RT1-Bb (Rano class II histocompatibility antigen, B-1 beta chain), Rattus norvegicus

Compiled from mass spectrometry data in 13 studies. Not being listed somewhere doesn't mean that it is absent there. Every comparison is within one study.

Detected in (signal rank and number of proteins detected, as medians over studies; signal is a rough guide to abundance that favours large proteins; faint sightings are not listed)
spleen; rank 260 of 2600 (1 study)
intestinal fluid; rank 160 of 480 (1 study)
lung; rank 790 of 5100 (3 studies, 740 to 1400)
bronchoalveolar lavage fluid; rank 480 of 1100 (1 study)
glomerulus; rank 1100 of 6200 (1 study)
skeletal muscle; rank 860 of 3400 (1 study)
kidney; rank 1700 of 6200 (4 studies, 1500 to 2900)
submandibular gland; rank 1500 of 4700 (1 study)
kidney tubules; rank 2300 of 5900 (1 study)
prostate; rank 2500 of 3900 (1 study)
neurointermediate lobe of pituitary; rank 4000 of 6800 (1 study)

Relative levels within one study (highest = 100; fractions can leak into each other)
spleen 100, lung 26, kidney 7, liver 4, down to testis 1
lung 100, skeletal muscle 80, kidney 39, testis 6
skeletal muscle 100, lung 98, kidney 48, testis 13
microvascular fragment spheroids 100, angiotumoroids 8

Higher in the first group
angiotumoroid (tumor cells plus microvascular fragments) vs tumor cell spheroid [angiotumoroids of primary rat breast tumor cells co-cultured with adipose-derived microvascular fragments in low-attachment culture vs spheroids of primary rat breast tumor cells grown in low-attachment culture]: quantified only in Angiotumoroid (n=4)

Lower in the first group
angiotumoroid (tumor cells plus microvascular fragments) vs microvascular fragment spheroid [angiotumoroids of primary rat breast tumor cells co-cultured with adipose-derived microvascular fragments in low-attachment culture vs spheroids of rat adipose-derived microvascular fragments grown in low-attachment culture]: 11x (n=4)
spontaneously hypertensive vs normotensive Wistar Kyoto rats at 30 weeks [cerebral arteries of spontaneously hypertensive rats vs cerebral arteries of Wistar Kyoto rats]: quantified only in WKY 30 weeks (n=4)

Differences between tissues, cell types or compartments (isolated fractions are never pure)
kidney vs lung [Rattus norvegicus]: 3.6x lower (n=8, technical repeats)
lung vs kidney [Rattus norvegicus]: 1.9x higher (n=4)
leg muscle vs kidney [Rattus norvegicus]: 2.3x higher (n=4)
testis vs kidney [Rattus norvegicus]: 6.1x lower (n=4)